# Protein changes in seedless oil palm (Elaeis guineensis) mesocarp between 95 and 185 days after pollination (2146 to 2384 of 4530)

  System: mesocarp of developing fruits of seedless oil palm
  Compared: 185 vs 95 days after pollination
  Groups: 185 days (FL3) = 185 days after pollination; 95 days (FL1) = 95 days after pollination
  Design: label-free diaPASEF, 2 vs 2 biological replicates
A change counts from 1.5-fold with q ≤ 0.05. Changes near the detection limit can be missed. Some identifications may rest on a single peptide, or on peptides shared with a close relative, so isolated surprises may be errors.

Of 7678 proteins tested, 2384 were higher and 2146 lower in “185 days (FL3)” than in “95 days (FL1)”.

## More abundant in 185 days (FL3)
  ncbi_105038337 XP_010912410.1 VAMP-like protein YKT61; 2.9×, q=0.001
  ncbi_105051152 XP_010929766.2 protein transport protein Sec24-like At4g32640; 2.9×, q=0.0006
  ncbi_105045419 XP_010921993.1 uncharacterized protein LOC105045419 isoform X1; 2.9×, q=0.002
  ncbi_105044723 XP_010921048.1 uncharacterized protein LOC105044723 isoform X1; 2.9×, q=0.0004
  ncbi_105053604 XP_010933142.1 purple acid phosphatase isoform X1; 2.9×, q=0.001
  ncbi_105033306 XP_010906346.1 probable pinoresinol-lariciresinol reductase 3 isoform X1; 2.9×, q=0.005
  ncbi_105043515 XP_010919392.1 protein CHAPERONE-LIKE PROTEIN OF POR1, chloroplastic; 2.9×, q=0.002
  ncbi_105040082 XP_010914756.1 S-adenosylmethionine synthase; 2.9×, q=0.0003
  ncbi_105048191 XP_019707288.1 protein HEADING DATE 3A isoform X1; 2.9×, q=0.002
  ncbi_105058329 XP_010939514.1 haloacid dehalogenase-like hydrolase domain-containing protein 3 isoform X1; 2.9×, q=0.03
  ncbi_105049454 XP_010927400.1 polypyrimidine tract-binding protein homolog 3; 2.9×, q=0.002
  ncbi_105040437 XP_010915257.1 NDR1/HIN1-like protein 13; 2.8×, q=0.003
  ncbi_105060641 XP_010942763.1 glycine dehydrogenase (decarboxylating), mitochondrial; 2.8×, q=0.001
  ncbi_105055738 XP_010935998.1 peroxisomal membrane protein PMP22; 2.8×, q=0.007
  ncbi_105056786 XP_010937396.1 uncharacterized protein LOC105056786 isoform X1; 2.8×, q=0.0006
  ncbi_105034507 XP_010908001.1 NADPH-dependent aldehyde reductase-like protein, chloroplastic; 2.8×, q=0.04
  ncbi_109504923 XP_019701953.1 uncharacterized protein LOC109504923; 2.8×, q=0.004
  ncbi_105044816 XP_010921140.1 protein ACTIVITY OF BC1 COMPLEX KINASE 3, chloroplastic; 2.8×, q=0.001
  ncbi_105055805 XP_010936102.1 beta-adaptin-like protein C; 2.8×, q=0.0006
  ncbi_105055062 XP_019702016.1 aminopeptidase P2 isoform X1; 2.8×, q=0.002
  ncbi_105052969 XP_010932259.1 uncharacterized protein At3g49055; 2.8×, q=0.002
  ncbi_105040846 XP_019704523.1 probable inactive nicotinamidase At3g16190; 2.8×, q=0.003
  ncbi_105048932 XP_010926735.1 probable inactive ATP-dependent zinc metalloprotease FTSHI 5, chloroplastic; 2.8×, q=0.0008
  ncbi_105057016 XP_010937744.1 calcium-transporting ATPase 4, endoplasmic reticulum-type; 2.8×, q=0.0006
  ncbi_105052531 XP_010931667.1 exocyst complex component SEC15B; 2.8×, q=0.006
  ncbi_105054252 XP_010934036.1 IAA-amino acid hydrolase ILR1-like 5 isoform X1; 2.8×, q=0.004
  ncbi_105043728 XP_010919697.1 LOW QUALITY PROTEIN: 3-isopropylmalate dehydratase small subunit 3-like; 2.8×, q=0.001
  ncbi_105060235 XP_010942149.1 aspartate aminotransferase, chloroplastic isoform X1; 2.8×, q=0.0006
  ncbi_105036110 XP_010910152.2 LOW QUALITY PROTEIN: vesicle-associated membrane protein 721; 2.8×, q=0.001
  ncbi_105052739 XP_010931974.1 long chain acyl-CoA synthetase 6, peroxisomal isoform X1; 2.8×, q=0.004
  ncbi_105048090 XP_029121305.1 citrate synthase, glyoxysomal isoform X1; 2.8×, q=0.002
  ncbi_105053693 XP_010933248.1 LOW QUALITY PROTEIN: conserved oligomeric Golgi complex subunit 6; 2.8×, q=0.004
  ncbi_105045851 XP_010922576.1 clathrin heavy chain 1; 2.8×, q=0.0002
  ncbi_105046031 XP_010922816.1 calcium-binding protein CML42; 2.8×, q=0.0005
  ncbi_105058582 XP_010939848.1 alanine aminotransferase 2 isoform X1; 2.8×, q=0.0007
  ncbi_105058266 XP_010939452.1 protein transport protein SEC23; 2.8×, q=0.003
  ncbi_105047760 XP_010925128.2 ADP,ATP carrier protein 1, chloroplastic; 2.8×, q=0.02
  ncbi_105041964 XP_010917344.1 1-(5-phosphoribosyl)-5-[(5-phosphoribosylamino)methylideneamino] imidazole-4-carboxamide isomerase, chloroplastic isoform X1; 2.8×, q=0.02
  ncbi_105054820 XP_010934716.1 K(+) efflux antiporter 2, chloroplastic; 2.8×, q=0.001
  ncbi_105043822 XP_010919841.1 dynamin-related protein 1E; 2.8×, q=0.001
  ncbi_105056523 XP_010937044.1 exocyst complex component SEC6; 2.8×, q=0.001
  ncbi_105038005 XP_029117484.1 actin-3-like isoform X1; 2.7×, q=0.0002
  ncbi_105043662 XP_019705341.1 malate dehydrogenase isoform X1; 2.7×, q=0.009
  ncbi_105048300 XP_010925875.1 peroxisomal fatty acid beta-oxidation multifunctional protein; 2.7×, q=0.0003
  ncbi_105039636 XP_010914150.1 NADPH--cytochrome P450 reductase; 2.7×, q=0.001
  ncbi_105043450 XP_010919299.1 plant UBX domain-containing protein 10; 2.7×, q=0.0008
  ncbi_105056704 XP_010937310.1 3beta-hydroxysteroid-dehydrogenase/decarboxylase; 2.7×, q=0.001
  ncbi_105047025 XP_010924103.1 peroxidase 72; 2.7×, q=0.002
  ncbi_105061315 XP_010943626.1 uncharacterized protein LOC105061315; 2.7×, q=0.006
  ncbi_105038136 XP_010912146.1 uncharacterized protein LOC105038136 isoform X1; 2.7×, q=0.0002
  ncbi_105060331 XP_010942296.1 imidazole glycerol phosphate synthase hisHF, chloroplastic; 2.7×, q=0.0007
  ncbi_105047779 XP_010925154.1 trafficking protein particle complex subunit 2 isoform X1; 2.7×, q=0.005
  ncbi_105043777 XP_010919771.1 protein ORANGE, chloroplastic; 2.7×, q=0.002
  ncbi_105051467 XP_010930239.1 protein FATTY ACID EXPORT 5; 2.7×, q=0.001
  ncbi_105042090 XP_029119467.1 aldehyde dehydrogenase family 7 member A1 isoform X1; 2.7×, q=0.0004
  ncbi_105051503 XP_010930290.1 proteasome subunit beta type-7-B; 2.7×, q=0.007
  ncbi_105055197 XP_010935251.1 probable acyl-activating enzyme 1, peroxisomal; 2.7×, q=0.001
  ncbi_105038658 XP_010912835.1 argininosuccinate synthase, chloroplastic; 2.7×, q=0.0003
  ncbi_105042560 XP_010918136.1 aconitate hydratase, cytoplasmic; 2.7×, q=0.0005
  ncbi_105052750 XP_010931990.1 2-isopropylmalate synthase A; 2.7×, q=0.0002
  ncbi_105057999 XP_010939055.1 MFP1 attachment factor 1; 2.7×, q=0.01
  ncbi_105058482 XP_010939771.1 LOW QUALITY PROTEIN: cytidine deaminase 1-like; 2.7×, q=0.0007
  ncbi_105058809 XP_010940159.1 isocitrate dehydrogenase; 2.7×, q=0.006
  ncbi_105036351 XP_010909429.2 chloroplastic import inner membrane translocase subunit HP30-2-like; 2.7×, q=0.004
  ncbi_105034717 XP_010908274.1 adenylosuccinate synthetase, chloroplastic; 2.7×, q=0.002
  ncbi_105044681 XP_010920972.1 nitrilase-like protein 2 isoform X1; 2.7×, q=0.0005
  ncbi_105050680 XP_010929093.1 spermidine synthase 1; 2.7×, q=0.0005
  ncbi_105052636 XP_010931811.1 tryptophan synthase beta chain 1; 2.7×, q=0.0003
  ncbi_105052827 XP_010932071.1 25.3 kDa vesicle transport protein isoform X1; 2.7×, q=0.02
  ncbi_105049282 XP_019707469.1 L-arabinokinase isoform X1; 2.7×, q=0.001
  ncbi_105041978 XP_010917364.1 pectinesterase; 2.7×, q=0.002
  ncbi_105052492 XP_010931621.1 electron transfer flavoprotein subunit alpha, mitochondrial isoform X1; 2.7×, q=0.0003
  ncbi_105051058 XP_010929635.1 GEM-like protein 5; 2.7×, q=0.0005
  ncbi_105054011 XP_010933682.1 nudC domain-containing protein 2; 2.7×, q=0.01
  ncbi_105053934 XP_010933581.1 peptide methionine sulfoxide reductase A4, chloroplastic; 2.7×, q=0.02
  ncbi_105054431 XP_010934235.1 uncharacterized protein LOC105054431; 2.7×, q=0.004
  ncbi_105049102 XP_010926963.1 mitochondrial fission 1 protein A; 2.7×, q=0.0003
  ncbi_105041129 XP_010916257.1 fructose-bisphosphate aldolase 1, chloroplastic; 2.7×, q=0.0003
  ncbi_105058438 XP_010939682.1 uncharacterized protein LOC105058438 isoform X1; 2.7×, q=0.002
  ncbi_105038874 XP_010913093.1 serine hydroxymethyltransferase 4; 2.7×, q=0.0003
  ncbi_105055389 XP_010935479.1 probable cytosolic oligopeptidase A; 2.7×, q=0.0009
  ncbi_105044068 XP_010920169.1 uncharacterized protein LOC105044068; 2.7×, q=0.001
  ncbi_105053566 XP_010933081.1 cell division cycle protein 48 homolog; 2.7×, q=0.0002
  ncbi_105033638 XP_010906824.1 uncharacterized oxidoreductase At1g06690, chloroplastic; 2.7×, q=0.0002
  ncbi_105039684 XP_010914230.1 uncharacterized protein LOC105039684 isoform X1; 2.7×, q=0.0007
  ncbi_105041954 XP_010917331.1 protein FATTY ACID EXPORT 2, chloroplastic; 2.7×, q=0.002
  ncbi_105053070 XP_010932392.1 transmembrane protein 87B; 2.6×, q=0.002
  ncbi_105046742 XP_010923735.1 ras-related protein Rab5A; 2.6×, q=0.004
  ncbi_105052319 XP_010931397.1 uncharacterized protein LOC105052319; 2.6×, q=0.002
  ncbi_105036337 XP_010910411.1 calcium-binding mitochondrial carrier protein SCaMC-1 isoform X1; 2.6×, q=0.002
  ncbi_105043967 XP_010920026.1 LOW QUALITY PROTEIN: 26S proteasome non-ATPase regulatory subunit 13 homolog B; 2.6×, q=0.001
  ncbi_105054407 XP_010934198.1 conserved oligomeric Golgi complex subunit 4; 2.6×, q=0.002
  ncbi_109505424 XP_019703466.1 PP2A regulatory subunit TAP46-like; 2.6×, q=0.007
  ncbi_105059412 XP_010941001.1 GDP-mannose 4,6 dehydratase 1; 2.6×, q=0.003
  ncbi_105058543 XP_010939796.1 malate dehydrogenase, chloroplastic; 2.6×, q=0.004
  ncbi_105036823 XP_010910856.1 epoxide hydrolase 1, partial; 2.6×, q=0.0004
  ncbi_105060894 XP_010943053.1 non-specific lipid-transfer protein-like 1; 2.6×, q=0.0003
  ncbi_105059573 XP_010941214.1 ribose-phosphate pyrophosphokinase 1; 2.6×, q=0.002
  ncbi_105049521 XP_010927486.1 LOW QUALITY PROTEIN: restin homolog; 2.6×, q=0.003
  ncbi_105047915 XP_010925351.1 protein SLOW GREEN 1, chloroplastic; 2.6×, q=0.0005
  ncbi_105034095 XP_010907420.1 hydroxymethylglutaryl-CoA synthase; 2.6×, q=0.004
  ncbi_105049806 XP_010927868.1 KH domain-containing protein At1g09660/At1g09670; 2.6×, q=0.002
  ncbi_105040320 XP_010915108.1 uncharacterized protein LOC105040320 isoform X1; 2.6×, q=0.0003
  ncbi_105060109 XP_010942023.1 succinate dehydrogenase [ubiquinone] flavoprotein subunit, mitochondrial; 2.6×, q=0.0003
  ncbi_105046224 XP_010923038.1 AP-1 complex subunit mu-2; 2.6×, q=0.001
  ncbi_105034371 XP_010907806.1 D-xylose-proton symporter-like 3, chloroplastic; 2.6×, q=0.001
  ncbi_105045562 XP_010922197.1 protein RETICULATA-RELATED 4, chloroplastic; 2.6×, q=0.0008
  ncbi_105061064 XP_010943307.1 uncharacterized protein LOC105061064; 2.6×, q=0.003
  ncbi_105055622 XP_010935816.1 acyl-CoA-binding domain-containing protein 4; 2.6×, q=0.01
  ncbi_105053024 XP_010932327.1 26S proteasome regulatory subunit 7; 2.6×, q=0.03
  ncbi_105057235 XP_029124000.1 ABC transporter B family member 25, mitochondrial isoform X1; 2.6×, q=0.004
  ncbi_105055788 XP_010936080.1 bifunctional TH2 protein, mitochondrial; 2.6×, q=0.002
  ncbi_105048485 XP_010926098.2 alpha,alpha-trehalose-phosphate synthase; 2.6×, q=0.003
  ncbi_105034452 XP_010907933.1 translation initiation factor eIF-2B subunit gamma; 2.6×, q=0.007
  ncbi_105049941 XP_010928050.1 protein transport protein SFT2; 2.6×, q=0.01
  ncbi_105036025 XP_010910062.1 probable phytol kinase 2, chloroplastic; 2.6×, q=0.002
  ncbi_105046017 XP_010922794.1 serotonin N-acetyltransferase 1, chloroplastic isoform X1; 2.6×, q=0.03

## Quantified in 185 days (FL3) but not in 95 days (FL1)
  ncbi_105042587 XP_010918176.1 UPF0548 protein At2g17695 isoform X1; 2/2 replicates
  ncbi_105045244 XP_010921758.1 zinc finger CCCH domain-containing protein 6; 2/2 replicates
  ncbi_105050195 XP_010928423.1 protein STRUBBELIG-RECEPTOR FAMILY 8; 2/2 replicates

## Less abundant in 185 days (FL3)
  ncbi_105047095 XP_010924201.1 protein decapping 5 isoform X1; 2.8×, q=0.001
  ncbi_105042975 XP_010918668.1 heavy metal-associated isoprenylated plant protein 3 isoform X1; 2.8×, q=0.004
  ncbi_105036427 XP_010910498.1 phospholipase SGR2 isoform X1; 2.8×, q=0.003
  ncbi_105047252 XP_010924394.1 28 kDa heat- and acid-stable phosphoprotein isoform X1; 2.8×, q=0.008
  ncbi_105044675 XP_010920958.1 50S ribosomal protein L10, chloroplastic; 2.8×, q=0.03
  ncbi_105049654 XP_010927685.1 frataxin, mitochondrial isoform X1; 2.8×, q=0.0003
  ncbi_105053914 XP_019709050.1 polyadenylate-binding protein 2 isoform X1; 2.8×, q=0.002
  ncbi_105059514 XP_010941138.1 ATP-dependent zinc metalloprotease FTSH 2, chloroplastic; 2.8×, q=0.0006
  ncbi_105049942 XP_010928051.1 calcineurin B-like protein 3 isoform X1; 2.8×, q=0.001
  ncbi_105045636 XP_010922289.1 peptidyl-prolyl cis-trans isomerase FKBP20-1; 2.8×, q=0.003
  ncbi_105034301 XP_010907696.1 uncharacterized protein LOC105034301 isoform X1; 2.8×, q=0.001
  ncbi_105032475 XP_029116865.1 LOW QUALITY PROTEIN: coiled-coil domain-containing protein 124-like; 2.8×, q=0.002
  ncbi_105057295 XP_019710497.1 ubiquitin-40S ribosomal protein S27a; 2.8×, q=0.03
  ncbi_105046458 XP_010923360.1 DNA-binding protein DDB_G0278111; 2.8×, q=0.003
  ncbi_105050236 XP_010928479.1 uncharacterized protein LOC105050236; 2.8×, q=0.02
  ncbi_105035643 XP_010909565.1 nucleobase-ascorbate transporter 12; 2.8×, q=0.0007
  ncbi_105033208 XP_010906199.1 protein DEK isoform X1; 2.8×, q=0.001
  ncbi_105039587 XP_010914081.1 probable cyclic nucleotide-gated ion channel 14; 2.8×, q=0.002
  ncbi_105052081 XP_010931086.1 uncharacterized protein LOC105052081; 2.8×, q=0.002
  ncbi_105060367 XP_010942336.1 multiple organellar RNA editing factor 8, chloroplastic/mitochondrial; 2.8×, q=0.007
  ncbi_105045506 XP_010922112.2 calmodulin-7; 2.8×, q=0.0002
  ncbi_105041602 XP_010916848.1 14-3-3 protein 7 isoform X1; 2.8×, q=0.004
  ncbi_105033911 XP_010907189.1 17.6 kDa class I heat shock protein; 2.8×, q=0.007
  ncbi_105039451 XP_010913902.1 zinc finger CCCH domain-containing protein 31; 2.8×, q=0.0006
  ncbi_105039906 XP_010914528.1 probable prefoldin subunit 2; 2.8×, q=0.0003
  ncbi_105057921 XP_010938945.1 vacuolar-sorting receptor 3; 2.8×, q=0.002
  ncbi_105056322 XP_010936783.1 paired amphipathic helix protein Sin3-like 4; 2.8×, q=0.003
  ncbi_105032075 XP_010904721.1 uncharacterized protein LOC105032075 isoform X1; 2.8×, q=0.01
  ncbi_105034695 XP_010908244.1 probable WRKY transcription factor 4 isoform X1; 2.8×, q=0.002
  ncbi_105056093 XP_010936473.1 glycine-rich RNA-binding protein 2, mitochondrial isoform X1; 2.8×, q=0.0007
  ncbi_105037110 XP_010911114.2 2-alkenal reductase (NADP(+)-dependent)-like, partial; 2.8×, q=0.001
  ncbi_105046578 XP_010923507.1 LOW QUALITY PROTEIN: RNA-binding protein 47; 2.8×, q=0.0004
  ncbi_105033127 XP_010906097.1 pre-mRNA-processing protein 40C; 2.8×, q=0.004
  ncbi_105061020 XP_010943230.1 upstream activation factor subunit spp27; 2.7×, q=0.002
  ncbi_105043617 XP_010919522.1 NADH dehydrogenase [ubiquinone] 1 beta subcomplex subunit 8, mitochondrial; 2.7×, q=0.0009
  ncbi_105061212 XP_010943498.1 glutathione S-transferase F10; 2.7×, q=0.0003
  ncbi_105035573 XP_010909477.1 membrane steroid-binding protein 1; 2.7×, q=0.0007
  ncbi_105061416 XP_010943758.1 la protein 1; 2.7×, q=0.0004
  ncbi_105035810 XP_010909810.1 uncharacterized protein LOC105035810 isoform X1; 2.7×, q=0.02
  ncbi_105051669 XP_029122509.1 LOW QUALITY PROTEIN: far upstream element-binding protein 2-like; 2.7×, q=0.003
  ncbi_105049379 XP_010927302.1 uncharacterized protein At2g39795, mitochondrial; 2.7×, q=0.0004
  ncbi_105038278 XP_010912333.2 small RNA-binding protein 11, chloroplastic; 2.7×, q=0.02
  ncbi_105042909 NP_001290534.1 probable aquaporin PIP1-2; 2.7×, q=0.0005
  ncbi_105059547; 2.7×, q=0.0003
  ncbi_105035691 XP_010909644.1 germin-like protein 5-1; 2.7×, q=0.0004
  ncbi_105036140 XP_019703112.1 double-stranded RNA-binding protein 1 isoform X1; 2.7×, q=0.003
  ncbi_105057668 XP_010938646.1 THUMP domain-containing protein 1 homolog; 2.7×, q=0.02
  ncbi_105045288; 2.7×, q=0.002
  ncbi_105034076 XP_010907402.1 plasmodesmata-located protein 6; 2.7×, q=0.002
  ncbi_105037190 XP_010911184.1 PAN domain-containing protein At5g03700; 2.7×, q=0.004
  ncbi_105059802 XP_010941551.1 60S acidic ribosomal protein P0; 2.7×, q=0.0002
  ncbi_105041435 XP_010916710.1 cytochrome c oxidase subunit 6b-1; 2.7×, q=0.0002
  ncbi_105043234 XP_010919005.1 uncharacterized protein LOC105043234; 2.7×, q=0.03
  ncbi_105041885 XP_010917249.1 uncharacterized protein DDB_G0283697; 2.7×, q=0.006
  ncbi_105047069 XP_010924162.1 uncharacterized protein LOC105047069 isoform X1; 2.7×, q=0.001
  ncbi_105057079 XP_010937832.1 serine carboxypeptidase-like 27; 2.7×, q=0.001
  ncbi_105032523 XP_010905285.1 peroxidase 35; 2.7×, q=0.001
  ncbi_105044459 XP_010920671.1 organelle RRM domain-containing protein 2, mitochondrial; 2.7×, q=0.001
  ncbi_105039426 XP_010913861.1 cinnamoyl-CoA reductase 1; 2.7×, q=0.0006
  ncbi_105049808 XP_010927871.1 peroxidase 47 isoform X1; 2.7×, q=0.05
  ncbi_105044393 XP_010920574.1 protein IWS1 homolog 1 isoform X1; 2.7×, q=0.005
  ncbi_105038565 XP_019701383.1 uncharacterized protein LOC105038565; 2.7×, q=0.0003
  ncbi_105046736 XP_010923727.1 uncharacterized protein LOC105046736 isoform X1; 2.7×, q=0.001
  ncbi_105034682 XP_010908222.1 peroxidase 3; 2.7×, q=0.0002
  ncbi_105038211 XP_010912239.1 fructose-bisphosphate aldolase 1, cytoplasmic; 2.7×, q=0.0008
  ncbi_105045463 XP_010922052.1 10 kDa chaperonin, mitochondrial isoform X1; 2.7×, q=0.0002
  ncbi_105055981 XP_010936331.1 40S ribosomal protein S19-3; 2.7×, q=0.0007
  ncbi_105054856 XP_010934774.1 uncharacterized protein LOC105054856; 2.7×, q=0.002
  ncbi_105032937 XP_010905844.1 uncharacterized protein LOC105032937; 2.7×, q=0.0009
  ncbi_105061563 XP_029116681.1 uncharacterized protein DDB_G0287625; 2.7×, q=0.003
  ncbi_105057101 XP_010937862.2 peptidyl-prolyl cis-trans isomerase E; 2.7×, q=0.009
  ncbi_105050902 XP_010929423.1 glucan endo-1,3-beta-glucosidase 6; 2.7×, q=0.001
  ncbi_105060764 XP_010942907.1 vacuolar protein sorting-associated protein 32 homolog 2; 2.7×, q=0.003
  ncbi_105054633 XP_010934499.1 heavy metal-associated isoprenylated plant protein 39; 2.7×, q=0.0007
  ncbi_105037249 XP_010911241.1 LOW QUALITY PROTEIN: ubinuclein-1; 2.7×, q=0.002
  ncbi_105058086 XP_010939180.1 glycine-rich RNA-binding protein blt801; 2.7×, q=0.0003
  ncbi_105036013 XP_029118866.1 protein COP1 SUPPRESSOR 2; 2.7×, q=0.002
  ncbi_105056709 XP_010937317.1 sm-like protein LSM1B; 2.7×, q=0.001
  ncbi_105038414 XP_010912526.1 patellin-3; 2.7×, q=0.0008
  ncbi_105052017 XP_010931001.1 transcription factor VIP1; 2.7×, q=0.002
  ncbi_105057221 XP_010938037.1 thioredoxin H4-1; 2.7×, q=0.009
  ncbi_105035857 XP_019703020.1 small nuclear ribonucleoprotein-associated protein B; 2.7×, q=0.003
  ncbi_105050674 XP_010929089.2 protein FLX-like 2; 2.7×, q=0.002
  ncbi_105059379 XP_010940959.1 heterogeneous nuclear ribonucleoprotein Q; 2.7×, q=0.01
  ncbi_105060218 XP_010942130.1 uncharacterized protein LOC105060218; 2.7×, q=0.04
  ncbi_105036746 XP_029118088.1 serine/threonine protein phosphatase 2A 59 kDa regulatory subunit B' gamma isoform; 2.7×, q=0.007
  ncbi_105059662 XP_010941346.2 uncharacterized protein LOC105059662; 2.7×, q=0.0008
  ncbi_105054574 XP_010934410.2 uncharacterized protein LOC105054574 isoform X1; 2.6×, q=0.0007
  ncbi_105059518 XP_010941144.1 uncharacterized protein LOC105059518 isoform X1; 2.6×, q=0.0009
  ncbi_105033948 XP_010907235.1 40S ribosomal protein S8; 2.6×, q=0.002
  ncbi_105053786 XP_029123169.1 protein BCCIP homolog isoform X1; 2.6×, q=0.0009
  ncbi_105049560 XP_010927551.1 28 kDa ribonucleoprotein, chloroplastic; 2.6×, q=0.0002
  ncbi_105048920 XP_010926710.1 LOW QUALITY PROTEIN: 60S ribosomal protein L17; 2.6×, q=0.0004
  ncbi_105042376 XP_010917854.1 inactive protein RESTRICTED TEV MOVEMENT 2; 2.6×, q=0.05
  ncbi_105061558 XP_010943947.1 dormancy-associated protein 1; 2.6×, q=0.0004
  ncbi_105040850 XP_010915872.1 bark storage protein A; 2.6×, q=0.0003
  ncbi_105058574 XP_010939839.1 glucan endo-1,3-beta-glucosidase 5; 2.6×, q=0.01
  ncbi_105060661 XP_029116439.1 elongation factor 1-delta 1; 2.6×, q=0.0002
  ncbi_105048432 XP_010926037.1 cleavage stimulating factor 64; 2.6×, q=0.002
  ncbi_105048760 XP_010926505.1 leucine-rich repeat extensin-like protein 5; 2.6×, q=0.002
  ncbi_105046303 XP_010923161.1 chromatin modification-related protein eaf-1; 2.6×, q=0.0004
  ncbi_105059907 XP_010941717.1 uncharacterized protein LOC105059907; 2.6×, q=0.02
  ncbi_105049329 XP_010927253.1 GATA transcription factor 20; 2.6×, q=0.003
  ncbi_105045498 XP_010922094.1 leucine-rich repeat protein 1; 2.6×, q=0.007
  ncbi_114912592 XP_019711265.1 protein DMR6-LIKE OXYGENASE 2-like; 2.6×, q=0.003
  ncbi_109506262 XP_019708333.1 uncharacterized protein LOC109506262; 2.6×, q=0.0002
  ncbi_105042254 XP_010917690.1 glutathione S-transferase U17; 2.6×, q=0.0004
  ncbi_105045577 XP_010922219.1 uncharacterized protein LOC105045577 isoform X1; 2.6×, q=0.02
  ncbi_105053971 XP_010933627.1 2-oxoglutarate-Fe(II) type oxidoreductase hxnY isoform X1; 2.6×, q=0.05
  ncbi_105059892 XP_010941689.1 uncharacterized protein LOC105059892 isoform X1; 2.6×, q=0.009
  ncbi_105054232 XP_010934011.1 HIPL1 protein; 2.6×, q=0.005
  ncbi_105041902 XP_010917271.1 glutamate decarboxylase; 2.6×, q=0.0005
  ncbi_105057001 XP_010937720.1 probable glutathione S-transferase DHAR1, cytosolic, partial; 2.6×, q=0.0007
  ncbi_105041765 XP_010917089.1 protein BOBBER 1; 2.6×, q=0.0004
  ncbi_105048964 XP_010926768.1 mitochondrial import inner membrane translocase subunit TIM8; 2.6×, q=0.0003
  ncbi_105051740 XP_010930631.1 serine carboxypeptidase-like 42; 2.6×, q=0.002
  ncbi_105035730 XP_010909702.1 AT-hook motif nuclear-localized protein 1; 2.6×, q=0.0009
  ncbi_105042448 XP_010917973.1 glucan endo-1,3-beta-glucosidase 11; 2.6×, q=0.003
  ncbi_105048010 XP_010925493.1 abscisic acid receptor PYL2-like; 2.6×, q=0.02